Strep-Tactin affinity purification of the NUP98-NSD1 fusion protein from human cultured cells

NUP98-NSD1 is a recurrent fusion in acute myeloid leukemia. It combines the FG-repeat N-terminus of NUP98 with the C-terminal part of NSD1, a histone H3 lysine 36 methyltransferase. The Strep-tagged fusion was purified from stably expressing human cells and compared with the same pull-down from parental cells.

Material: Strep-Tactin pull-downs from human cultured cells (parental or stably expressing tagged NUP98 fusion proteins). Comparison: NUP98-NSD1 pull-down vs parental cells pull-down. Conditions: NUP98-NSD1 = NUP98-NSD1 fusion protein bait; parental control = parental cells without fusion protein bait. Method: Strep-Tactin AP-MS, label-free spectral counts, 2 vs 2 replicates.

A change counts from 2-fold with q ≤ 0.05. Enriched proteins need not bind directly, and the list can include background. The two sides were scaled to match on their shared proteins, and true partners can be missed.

Of 247 proteins compared, 1 was enriched.

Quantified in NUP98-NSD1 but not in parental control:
* mRNA export factor RAE1 (RAE1) [P78406]	2/2 replicates

RAE1 was detected only with the fusion bait, consistent with its binding to the GLEBS motif that the NUP98 portion keeps.